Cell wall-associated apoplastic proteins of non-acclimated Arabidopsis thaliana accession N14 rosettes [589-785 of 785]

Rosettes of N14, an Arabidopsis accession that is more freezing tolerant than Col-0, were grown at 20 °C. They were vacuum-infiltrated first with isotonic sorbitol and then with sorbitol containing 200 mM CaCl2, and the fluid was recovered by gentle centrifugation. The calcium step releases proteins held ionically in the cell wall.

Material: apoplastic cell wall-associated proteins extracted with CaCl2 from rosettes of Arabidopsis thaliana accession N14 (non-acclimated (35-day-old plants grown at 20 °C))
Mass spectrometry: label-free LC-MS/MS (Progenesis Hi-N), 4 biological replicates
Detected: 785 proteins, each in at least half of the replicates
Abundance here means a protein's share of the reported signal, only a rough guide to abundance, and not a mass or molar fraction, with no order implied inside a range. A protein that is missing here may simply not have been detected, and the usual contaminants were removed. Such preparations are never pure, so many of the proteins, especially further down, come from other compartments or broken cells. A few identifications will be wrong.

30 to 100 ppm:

| gene name | accession | description | usual location |
| --- | --- | --- | --- |
| ACO3 | Q9SIB9 | Aconitate hydratase 3, mitochondrial | mitochondrion and cytoplasm |
| At1g23190 | O49299 | Probable phosphoglucomutase, cytoplasmic 1 | cytoplasm |
| At4g10480 | Q9SZY1 | Nascent polypeptide-associated complex subunit alpha-like protein 4 |  |
| At5g08300 | P68209 | Succinate--CoA ligase [ADP-forming] subunit alpha-1, mitochondrial | mitochondrion |
| At5g22580 | Q9FK81 | Stress-response A/B barrel domain-containing protein At5g22580 |  |
| CYP18-4 | Q42406 | Peptidyl-prolyl cis-trans isomerase CYP18-4 | cytoplasm |
| CYSC1 | Q9S757 | Bifunctional L-3-cyanoalanine synthase/cysteine synthase C1, mitochondrial | mitochondrion |
| DHAD | Q9LIR4 | Dihydroxy-acid dehydratase, chloroplastic | plastid and chloroplast |
| FKBP16-3 | O22870 | Peptidyl-prolyl cis-trans isomerase FKBP16-3, chloroplastic | plastid and chloroplast |
| GDI2 | O24653 | Guanosine nucleotide diphosphate dissociation inhibitor 2 |  |
| GEP | Q8VZF3 | Probable glutamyl endopeptidase, chloroplastic | plastid and chloroplast |
| GLX2-2 | O24496 | Hydroxyacylglutathione hydrolase cytoplasmic | cytoplasm |
| KAT5 | Q570C8 | 3-ketoacyl-CoA thiolase 5, peroxisomal | peroxisome |
| PAF2 | O23712 | Proteasome subunit alpha type-1-B | cytoplasm and nucleus |
| PAP10 | Q9SIV9 | Purple acid phosphatase 10 | secreted and cytoplasm |
| PBE1 | O23717 | Proteasome subunit beta type-5-A | cytoplasm and nucleus |
| PBF1 | P42742 | Proteasome subunit beta type-1 | cytoplasm and nucleus |
| PBG1 | Q7DLR9 | Proteasome subunit beta type-4 | cytoplasm and nucleus |
| PDIL1-2 | Q9SRG3 | Protein disulfide isomerase-like 1-2 | endoplasmic reticulum |
| PME17 | O22149 | Probable pectinesterase/pectinesterase inhibitor 17 | secreted and cell wall |
| PURA | Q96529 | Adenylosuccinate synthetase, chloroplastic | plastid and chloroplast |
| VHA-B3 | Q8W4E2 | V-type proton ATPase subunit B3 | vacuole |

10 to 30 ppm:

| gene | protein id | description | usual location |
| --- | --- | --- | --- |
| AAE3 | Q9SMT7 | Oxalate--CoA ligase | cytoplasm |
| ACO2 | Q94A28 | Aconitate hydratase 2, mitochondrial | mitochondrion |
| ACX1 | O65202 | Peroxisomal acyl-coenzyme A oxidase 1 | peroxisome |
| AIG2LB | Q9FIX1 | AIG2-like protein B | cell membrane |
| ALDH2B4 | Q9SU63 | Aldehyde dehydrogenase family 2 member B4, mitochondrial | mitochondrion |
| ALDH5F1 | Q9SAK4 | Succinate-semialdehyde dehydrogenase, mitochondrial | mitochondrion |
| ASP3 | P46644 | Aspartate aminotransferase 3, chloroplastic | plastid and chloroplast |
| At1g01080 | AT1G01080 | RNA-binding (RRM/RBD/RNP motifs) family protein |  |
| At1g21680 | AT1G21680 | DPP6 N-terminal domain-like protein |  |
| At1g30700 | Q9SA85 | Berberine bridge enzyme-like 8 | secreted and cell wall |
| At1g56580 | AT1G56580 | Protein of unknown function, DUF538 |  |
| At1g62780 | AT1G62780 | unknown protein |  |
| At1g67280 | Q8W593 | Probable lactoylglutathione lyase, chloroplastic | plastid and chloroplast |
| At1g73180 | AT1G73180 | Eukaryotic translation initiation factor eIF2A family protein |  |
| At2g15220 | AT2G15220 | Plant basic secretory protein (BSP) family protein |  |
| AT2G30200.1 | AT2G30200.1 | catalytics |  |
| At2g32520 | AT2G32520 | alpha/beta-Hydrolases superfamily protein |  |
| At2g33210 | Q8L7B5 | Chaperonin CPN60-like 1, mitochondrial | mitochondrion |
| At2g40290 | Q9SIZ2 | Eukaryotic translation initiation factor 2 subunit alpha homolog |  |
| At2g43610 | O22842 | Endochitinase At2g43610 |  |
| At3g07470 | AT3G07470 | Protein of unknown function, DUF538 |  |
| At3g56060 | AT3G56060 | Glucose-methanol-choline (GMC) oxidoreductase family protein |  |
| At3g56460 | AT3G56460 | GroES-like zinc-binding alcohol dehydrogenase family protein |  |
| At4g02290 | O81416 | Endoglucanase 17 | secreted |
| At4g09670 | Q9SZ83 | Uncharacterized oxidoreductase At4g09670 |  |
| At4g15545 | Q93W28 | Uncharacterized protein At4g15545 |  |
| AT4G17100.1 | AT4G17100.1 |  |  |
| At4g18970 | Q93YW8 | GDSL esterase/lipase At4g18970 | secreted |
| At4g36195 | AT4G36195 | Serine carboxypeptidase S28 family protein |  |
| At5g04885 | AT5G04885 | Glycosyl hydrolase family protein |  |
| AT5G13420.1 | AT5G13420.1 | Aldolase-type TIM barrel family protein |  |
| At5g17530 | AT5G17530 | phosphoglucosamine mutase family protein |  |
| At5g18430 | Q5PNZ0 | GDSL esterase/lipase At5g18430 | secreted |
| At5g58330 | Q8H1E2 | Malate dehydrogenase [NADP], chloroplastic | plastid and chloroplast |
| At5g61250 | Q8L608 | Heparanase-like protein 2 | lysosome and secreted |
| BGLU15 | O64879 | Beta-glucosidase 15 | secreted and extracellular space |
| BXL2 | Q94KD8 | Probable beta-D-xylosidase 2 | secreted and extracellular space |
| CGS1 | P55217 | Cystathionine gamma-synthase 1, chloroplastic | plastid and chloroplast |
| CLPB3 | Q9LF37 | Chaperone protein ClpB3, chloroplastic | plastid and chloroplast |
| COR15A | Q42512 | Protein COLD-REGULATED 15A, chloroplastic | plastid and chloroplast |
| CP12-1 | O22914 | Calvin cycle protein CP12-1, chloroplastic | plastid and chloroplast |
| CYCLASE2 | Q94JT5 | Cyclase-like protein 2 | secreted and extracellular space |
| CYP19-4 | Q8LDP4 | Peptidyl-prolyl cis-trans isomerase CYP19-4 | cytoplasm and membrane |
| CYP20-1 | Q9SP02 | Peptidyl-prolyl cis-trans isomerase CYP20-1 | endoplasmic reticulum and secreted |
| DEK3 | Q9SUA1 | DEK domain-containing chromatin-associated protein 3 | nucleus and nucleolus |
| DUT | Q9STG6 | Deoxyuridine 5'-triphosphate nucleotidohydrolase |  |
| DXR | Q9XFS9 | 1-deoxy-D-xylulose 5-phosphate reductoisomerase, chloroplastic | plastid and chloroplast |
| ERD10 | P42759 | Dehydrin ERD10 |  |
| EXL5 | Q9SII5 | Protein EXORDIUM-like 5 | secreted and extracellular space |
| FAB2 | O22832 | Stearoyl-[acyl-carrier-protein] 9-desaturase 7, chloroplastic | plastid and chloroplast |
| FBA5 | O65581 | Fructose-bisphosphate aldolase 5, cytosolic | cytoplasm and cytosol |
| FER3 | Q9LYN2 | Ferritin-3, chloroplastic | plastid and chloroplast |
| FER4 | Q9S756 | Ferritin-4, chloroplastic | plastid and chloroplast |
| GDH2 | Q38946 | Glutamate dehydrogenase 2 | mitochondrion |
| GLN2 | Q43127 | Glutamine synthetase, chloroplastic/mitochondrial | plastid and chloroplast |
| GLYK | Q944I4 | D-glycerate 3-kinase, chloroplastic | plastid and chloroplast |
| GRF6 | P48349 | 14-3-3-like protein G-BOX factor 14 lambda | nucleus and cell membrane |
| GSH1 | P46309 | Glutamate--cysteine ligase, chloroplastic | plastid and chloroplast |
| GSTF2 | P46422 | Glutathione S-transferase F2 | cytoplasm and cytosol |
| GSTF8 | Q96266 | Glutathione S-transferase F8, chloroplastic | plastid and chloroplast |
| GSTF9 | O80852 | Glutathione S-transferase F9 | cytoplasm and cytosol |
| GSTL3 | Q9LZ06 | Glutathione S-transferase L3 | cytoplasm and cytosol |
| GSTU17 | Q9FUS8 | Glutathione S-transferase U17 | cytoplasm and cytosol |
| HCF136 | O82660 | Photosystem II stability/assembly factor HCF136, chloroplastic | plastid and chloroplast |
| HSP90-7 | Q9STX5 | Endoplasmin homolog | endoplasmic reticulum |
| IMDH3 | Q9SA14 | 3-isopropylmalate dehydrogenase 3, chloroplastic | plastid and chloroplast |
| MDAR5 | P92947 | Monodehydroascorbate reductase, chloroplastic/mitochondrial | plastid and chloroplast |
| MET1 | Q94BS2 | Protein MET1, chloroplastic | plastid and chloroplast |
| MPA1 | Q8H0S9 | Puromycin-sensitive aminopeptidase |  |
| MSR4 | P54150 | Peptide methionine sulfoxide reductase A4, chloroplastic | plastid and chloroplast |
| NEET | Q9FLI7 | CDGSH iron-sulfur domain-containing protein NEET | plastid and chloroplast |
| NRP2 | Q8LC68 | NAP1-related protein 2 | cytoplasm and nucleus |
| OVA3 | Q9FEA2 | Glutamate--tRNA ligase, chloroplastic/mitochondrial | plastid and chloroplast |
| PAC1 | O81148 | Proteasome subunit alpha type-4-A | cytoplasm and nucleus |
| PAP2 | Q9LMG7 | Probable inactive purple acid phosphatase 2 | secreted |
| PATL1 | Q56WK6 | Patellin-1 | membrane and cytoplasm |
| PBA1 | Q8LD27 | Proteasome subunit beta type-6 | cytoplasm and nucleus |
| PBD2 | O24633 | Proteasome subunit beta type-2-B | cytoplasm and nucleus |
| PDH-E1 ALPHA | O24457 | Pyruvate dehydrogenase E1 component subunit alpha-3, chloroplastic | plastid and chloroplast |
| PER47 | Q9SZB9 | Peroxidase 47 | secreted |
| PER53 | Q42578 | Peroxidase 53 | secreted |
| PGI1 | Q8H103 | Glucose-6-phosphate isomerase 1, chloroplastic | plastid and chloroplast |
| PGIC | P34795 | Glucose-6-phosphate isomerase, cytosolic | cytoplasm |
| PGM2 | Q9M9K1 | Probable 2,3-bisphosphoglycerate-independent phosphoglycerate mutase 2 | cytoplasm |
| PME18 | Q1JPL7 | Pectinesterase/pectinesterase inhibitor 18 | secreted and cell wall |
| PME44 | Q9SMY7 | Probable pectinesterase/pectinesterase inhibitor 44 | secreted and cell wall |
| PNSL5 | Q9ASS6 | Photosynthetic NDH subunit of lumenal location 5, chloroplastic | plastid and chloroplast |
| POP2 | Q94CE5 | Gamma-aminobutyrate transaminase POP2, mitochondrial | mitochondrion |
| RCA | P10896 | Ribulose bisphosphate carboxylase/oxygenase activase, chloroplastic | plastid and chloroplast |
| RD22 | Q08298 | BURP domain protein RD22 |  |
| RGGB | O23593 | RGG repeats nuclear RNA binding protein B | nucleus and cytoplasm |
| RH3 | Q8L7S8 | DEAD-box ATP-dependent RNA helicase 3, chloroplastic | plastid and chloroplast |
| RPL14A | Q9SIM4 | Large ribosomal subunit protein eL14z |  |
| RPL3A | Q9SKX4 | Large ribosomal subunit protein uL3c | plastid and chloroplast |
| RPL4 | O50061 | Large ribosomal subunit protein uL4c | plastid and chloroplast |
| RPL6C | Q9C9C5 | Large ribosomal subunit protein eL6x |  |
| RPP2A | P51407 | Large ribosomal subunit protein P2z |  |
| SAL1 | Q42546 | 3'(2'),5'-bisphosphate nucleotidase 1 |  |
| SBT1.5 | Q9LUM3 | Subtilisin-like protease SBT1.5 | secreted |
| SHM2 | Q94C74 | Serine hydroxymethyltransferase 2, mitochondrial | mitochondrion |
| SIR | Q9LZ66 | Assimilatory sulfite reductase (ferredoxin), chloroplastic | plastid and chloroplast |
| SOQ1 | Q8VZ10 | Protein SUPPRESSOR OF QUENCHING 1, chloroplastic | plastid and chloroplast |
| SPDSYN1 | Q9ZUB3 | Spermidine synthase 1 |  |
| SPDSYN2 | O48661 | Spermidine synthase 2 |  |
| TEB | O22940 | Protein TEEBE | secreted and cell wall |
| THRRS | O04630 | Threonine--tRNA ligase, mitochondrial 1 | mitochondrion and cytoplasm |
| TIF4A-2 | P41377 | Eukaryotic initiation factor 4A-2 | cytoplasm |
| TOC159 | O81283 | Translocase of chloroplast 159, chloroplastic | plastid and chloroplast |
| TUFA | P17745 | Elongation factor Tu, chloroplastic | plastid and chloroplast |
| UGP1 | P57751 | UTP--glucose-1-phosphate uridylyltransferase 1 | cytoplasm |
| UGT89C1 | Q9LNE6 | Flavonol 7-O-rhamnosyltransferase |  |
| VHA-E1 | Q39258 | V-type proton ATPase subunit E1 | vacuole |

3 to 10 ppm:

| gene | accession | description | usual location |
| --- | --- | --- | --- |
| ACLB-1 | Q9C522 | ATP-citrate synthase beta chain protein 1 | cytoplasm and cytosol |
| AIM1 | Q9ZPI6 | Peroxisomal fatty acid beta-oxidation multifunctional protein AIM1 | peroxisome |
| APP1 | F4JQH3 | Aminopeptidase P1 | cytoplasm and cell membrane |
| At1g21350 | AT1G21350 | Thioredoxin superfamily protein |  |
| At1g74010 | AT1G74010 | Calcium-dependent phosphotriesterase superfamily protein |  |
| At2g21250 | AT2G21250 | NAD(P)-linked oxidoreductase superfamily protein |  |
| AT2G27030.1 | AT2G27030.1 | calmodulin 5 |  |
| At2g39710 | AT2G39710 | Eukaryotic aspartyl protease family protein |  |
| At3g04600 | Q9SR15 | Tryptophan--tRNA ligase, cytoplasmic | cytoplasm and cytosol |
| At4g01985 | AT4G01985 | unknown protein |  |
| At4g34450 | Q0WW26 | Coatomer subunit gamma | cytoplasm and Golgi |
| At5g14590 | Q8LPJ5 | Isocitrate dehydrogenase [NADP], chloroplastic/mitochondrial | plastid and chloroplast |
| At5g47330 | AT5G47330 | alpha/beta-Hydrolases superfamily protein |  |
| BGLU21 | Q9C525 | Beta-glucosidase 21 | endoplasmic reticulum |
| COR47 | P31168 | Dehydrin COR47 |  |
| DCD | F4HYF3 | Bifunctional D-cysteine desulfhydrase/1-aminocyclopropane-1-carboxylate deaminase, mitochondrial | mitochondrion |
| GRF10 | P48347 | 14-3-3-like protein GF14 epsilon | nucleus and cytoplasm |
| GRF3 | P42644 | 14-3-3-like protein GF14 psi | cytoplasm and nucleus |
| GRF9 | Q96299 | 14-3-3-like protein GF14 mu | nucleus and cytoplasm |
| GSTL2 | Q9M2W2 | Glutathione S-transferase L2, chloroplastic | plastid and chloroplast |
| GSTU5 | P46421 | Glutathione S-transferase U5 | cytoplasm and cytosol |
| HSP70-3 | O65719 | Heat shock 70 kDa protein 3 | cytoplasm and nucleus |
| LYSA2 | Q94A94 | Diaminopimelate decarboxylase 2, chloroplastic | plastid and chloroplast |
| PER42 | Q9SB81 | Peroxidase 42 | secreted |
| PER63 | Q9FL16 | Peroxidase 63 | secreted |
| PGDH1 | O49485 | D-3-phosphoglycerate dehydrogenase 1, chloroplastic | plastid and chloroplast |
| PHS2 | Q9SD76 | Alpha-glucan phosphorylase 2, cytosolic | cytoplasm |
| PLDALPHA2 | Q9SSQ9 | Phospholipase D alpha 2 | cytoplasm and membrane |
| RD29A | Q06738 | Low-temperature-induced 78 kDa protein | cytoplasm |
| RGGC | Q9LVT8 | RGG repeats nuclear RNA binding protein C | nucleus and cytoplasm |
| RPL1 | Q9LY66 | Large ribosomal subunit protein uL1c | plastid and chloroplast |
| rps4 | P56799 | Small ribosomal subunit protein uS4c | plastid and chloroplast |
| RPS4A | Q93VH9 | Small ribosomal subunit protein eS4z | cytoplasm |
| SBP2 | Q93WN0 | Selenium-binding protein 2 |  |
| YchF1 | Q9SA73 | Obg-like ATPase 1 | cytoplasm and cytosol |

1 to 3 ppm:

| symbol | accession | protein | usual location |
| --- | --- | --- | --- |
| ALDH6B2 | Q0WM29 | Methylmalonate-semialdehyde dehydrogenase [acylating], mitochondrial | mitochondrion |
| APXS | Q42592 | L-ascorbate peroxidase S, chloroplastic/mitochondrial | mitochondrion and plastid |
| At1g07920 | AT1G07920 | GTP binding Elongation factor Tu family protein |  |
| At5g05010 | Q93Y22 | Coatomer subunit delta | cytoplasm and Golgi |
| AT5G48430.1 | AT5G48430.1 | Eukaryotic aspartyl protease family protein |  |
| CLPC1 | Q9FI56 | Chaperone protein ClpC1, chloroplastic | plastid and chloroplast |
| CYOP | Q949P2 | Probable cytosolic oligopeptidase A | cytoplasm and cytosol |
| EXPA4 | O48818 | Expansin-A4 | secreted and cell wall |
| GLU2 | Q9T0P4 | Ferredoxin-dependent glutamate synthase 2, chloroplastic | plastid and chloroplast |
| GSTF7 | Q9SRY5 | Glutathione S-transferase F7 | cytoplasm and cytosol |
| IMDH2 | P93832 | 3-isopropylmalate dehydrogenase 2, chloroplastic | plastid and chloroplast |
| IPS1 | P42801 | Inositol-3-phosphate synthase isozyme 1 | cytoplasm and cytosol |
| KIN1 | P18612 | Stress-induced protein KIN1 |  |
| PDIL1-1 | Q9XI01 | Protein disulfide isomerase-like 1-1 | endoplasmic reticulum and vacuole |
| PER4 | Q9LE15 | Peroxidase 4 | secreted |
| PMR6 | Q93Z04 | Probable pectate lyase 13 | cell membrane |
| RAF1.1 | Q9LKR8 | Rubisco accumulation factor 1.1, chloroplastic | plastid and chloroplast |
| RPL9B | P49209 | Large ribosomal subunit protein uL6z/uL6y |  |
| RPS11A | P16181 | Small ribosomal subunit protein uS17z | cytoplasm |

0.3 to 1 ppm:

| gene name | protein id | protein name | usual location |
| --- | --- | --- | --- |
| ARPN | Q8LG89 | Basic blue protein | secreted and extracellular space |
| At2g30695 | AT2G30695 | FUNCTIONS IN: molecular_function unknown |  |
| At3g47520 | Q9SN86 | Malate dehydrogenase, chloroplastic | plastid and chloroplast |
| BGAL9 | Q9SCV3 | Beta-galactosidase 9 | secreted and extracellular space |
| HSP90-1 | P27323 | Heat shock protein 90-1 | cytoplasm |
| LTA2 | Q9SQI8 | Dihydrolipoyllysine-residue acetyltransferase component 4 of pyruvate dehydrogenase complex, chloroplastic | plastid and chloroplast |
| MORF9 | Q9LPZ1 | Multiple organellar RNA editing factor 9, chloroplastic | plastid and chloroplast |
| RPL8A | P46286 | Large ribosomal subunit protein uL2z | cytoplasm |

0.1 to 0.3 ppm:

| gene | accession | protein name | usual location |
| --- | --- | --- | --- |
| ARP1 | P17094 | Large ribosomal subunit protein uL3z | cytoplasm |